Title: MG 18:0

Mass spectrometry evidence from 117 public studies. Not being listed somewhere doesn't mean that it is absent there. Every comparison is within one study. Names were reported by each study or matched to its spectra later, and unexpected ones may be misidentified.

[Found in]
• liver (Mus musculus)  14 studies
• blood plasma (Homo sapiens)  10 studies
• blood serum (Homo sapiens)  8 studies
• blood serum (Mus musculus)  8 studies
• feces (Homo sapiens)  6 studies
• blood plasma (Mus musculus)  6 studies
• kidney (Mus musculus)  4 studies
• head (Drosophila melanogaster)  3 studies
• lung (Mus musculus)  3 studies
• heart (Mus musculus)  3 studies
• brain (Mus musculus)  3 studies
• leaf (Arabidopsis thaliana)  2 studies
• cultured cells (Escherichia coli)  2 studies
• HEK293 cells (Homo sapiens)  2 studies
• sciatic nerve (Mus musculus)  2 studies
• cerebral cortex (Mus musculus)  2 studies
• skeletal muscle (Mus musculus)  2 studies
• bone marrow-derived macrophages (Mus musculus)  2 studies
• heart (Rattus norvegicus)  2 studies
• liver (Rattus norvegicus)  2 studies
• blood plasma (Rattus norvegicus)  2 studies
• feces (microbial community with Homo sapiens)  2 studies
• cultured cells (Acinetobacter johnsonii)  1 study
• cultured cells (Acinetobacter radioresistens)  1 study
• bulb (Allium sativum)  1 study
• seedling shoots (Arabidopsis thaliana)  1 study
• inflorescence (Arabidopsis thaliana)  1 study
• root (Arabidopsis thaliana)  1 study
• skeletal muscle (Bos taurus)  1 study
• blood plasma (Bos taurus)  1 study
• uterine fluid (Bos taurus)  1 study
• duodenum (Canis lupus familiaris)  1 study
• ileum (Canis lupus familiaris)  1 study
• colon (Canis lupus familiaris)  1 study
• rectum (Canis lupus familiaris)  1 study
• whole larvae (Centroptilum triangulifer)  1 study
• whole body (Drosophila melanogaster)  1 study
• feces (Felis catus)  1 study
• fruit (Fragaria x ananassa)  1 study
• whole body (Haemonchus contortus)  1 study
• cultured cells (Haemophilus influenzae)  1 study
• breast (Homo sapiens)  1 study
• cerebrospinal fluid (Homo sapiens)  1 study
• armpit skin surface (Homo sapiens)  1 study
• saliva (Homo sapiens)  1 study
• Huh-7 Lok cells (Homo sapiens)  1 study
• GSC 8-11 cells (Homo sapiens)  1 study
• PC-3 cells (Homo sapiens)  1 study
• K562 cells (Homo sapiens)  1 study
• breast milk (Homo sapiens)  1 study
• liver (Homo sapiens)  1 study
• hepatocytes (Homo sapiens)  1 study
• thyroid (Homo sapiens)  1 study
• cerebellum (Homo sapiens)  1 study
• inferior temporal gyrus (Homo sapiens)  1 study
• MIA PaCa-2 cells (Homo sapiens)  1 study
• frontal cortex (Homo sapiens)  1 study
• HEK293T cells (Homo sapiens)  1 study
• iPSC-derived microglia (Homo sapiens)  1 study
• dorsolateral prefrontal cortex (Homo sapiens)  1 study
• microglia (Homo sapiens)  1 study
• embryo (Hordeum vulgare)  1 study
• leaf (Lactuca sativa)  1 study
• fruit (Malus domestica)  1 study
• brain (Mesocricetus auratus)  1 study
• blood plasma (Mirounga angustirostris)  1 study
• hindbrain (Mus musculus)  1 study
• retina (Mus musculus)  1 study
• dorsal root ganglion (Mus musculus)  1 study
• epididymal adipose tissue (Mus musculus)  1 study
• cecum (Mus musculus)  1 study
• cecum (Mus musculus with Bacteroides thetaiotaomicron)  1 study
• blood (Mus musculus)  1 study
• cecal contents (Mus musculus with Clostridium sporogenes)  1 study
• feces (Mus musculus with Clostridium sporogenes)  1 study
• urine (Mus musculus)  1 study
• cecal contents (Mus musculus with Bacteroides thetaiotaomicron with Clostridium sporogenes with Escherichia coli)  1 study
• cecal contents (Mus musculus with Bacteroides thetaiotaomicron with Clostridium sporogenes with Escherichia coli with Clostridioides difficile)  1 study
• liver tumor (Mus musculus)  1 study
• bone marrow myeloid cells (Mus musculus)  1 study
• feces (Mus musculus)  1 study
• CD4+ T cells (Mus musculus)  1 study
• portal vein plasma (Mus musculus)  1 study
• cecal contents (Mus musculus)  1 study
• microglia (Mus musculus)  1 study
• cortex (Mus musculus)  1 study
• white adipose tissue (Myotis lucifugus)  1 study
• leaf (Nicotiana tabacum)  1 study
• leaf (Nicotiana tabacum with Cucumber mosaic virus)  1 study
• leaf (Ocimum basilicum)  1 study
• brain (Rattus norvegicus)  1 study
• placenta (Rattus norvegicus)  1 study
• supraspinatus muscle (Rattus norvegicus)  1 study
• blood serum (Rattus norvegicus)  1 study
• esophageal epithelium (Rattus norvegicus)  1 study
• cultured cells (Salmonella enterica)  1 study
• fruit (Solanum lycopersicum)  1 study
• cultured cells (Staphylococcus aureus)  1 study
• feces (microbial community with Canis lupus familiaris)  1 study

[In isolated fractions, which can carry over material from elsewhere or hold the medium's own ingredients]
• skeletal muscle, mitochondrial matrix (Mus musculus)  2 studies
• skeletal muscle, extramitochondrial buffer (Mus musculus)  2 studies
• cultured cells, culture medium (Acinetobacter johnsonii)  1 study
• cultured cells, culture medium (Acinetobacter radioresistens)  1 study
• egg, lipid extract (Apis mellifera)  1 study
• frontal cortex, extracellular vesicles (Homo sapiens)  1 study
• skeletal muscle, mitochondria (Mus musculus)  1 study
• cultured cells, culture medium (Veillonella parvula)  1 study

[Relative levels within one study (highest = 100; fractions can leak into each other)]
• Canis lupus familiaris: ileum 100, duodenum 34, colon 10, rectum 4

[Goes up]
• blood plasma of adult intensive care unit patients; septic shock with gram-negative bloodstream infection vs ICU controls: 2.5-fold (n=21)
• serum of 15-month-old male mice; 16 h fast vs fed, SIRT1 overexpression: 2.2-fold (n=7)
• serum of adult mice; fasted vs fed in TgL mice after tamoxifen: 1.6-fold (n=4)
• Bacteroides thetaiotaomicron VPI-5482 cultures grown in minimal medium with lactose; spt deletion vs wild type: 2.1-fold (n=3)
• lung tissue of adult male C57BL/6J mice; ozone vs air, both on control water: 1.8-fold (n=8)

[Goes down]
• serum of adult mice; TgLC vs TgL mice after tamoxifen, both fasted: 2.6-fold (n=4)
• human HEK293T cells; UQCRC1 knockout vs wild type: 2.5-fold (n=6)

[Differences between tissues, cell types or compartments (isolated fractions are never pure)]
• intestinal contents of healthy adult dogs; colon vs ileum: 3.8-fold lower (n=6)